HVO_1072 (HGPRTase-like protein 1), Haloferax volcanii

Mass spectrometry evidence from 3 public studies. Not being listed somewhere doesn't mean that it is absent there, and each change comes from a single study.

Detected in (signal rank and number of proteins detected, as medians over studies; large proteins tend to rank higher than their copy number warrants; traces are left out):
cultured cells  no. 590 of 2100 (2 studies, 100 to 1100)

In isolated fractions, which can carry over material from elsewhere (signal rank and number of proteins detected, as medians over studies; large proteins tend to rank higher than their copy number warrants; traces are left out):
cultured cells, soluble fraction  no. 520 of 2200 (1 study)
cultured cells, membranes  no. 580 of 2200 (1 study)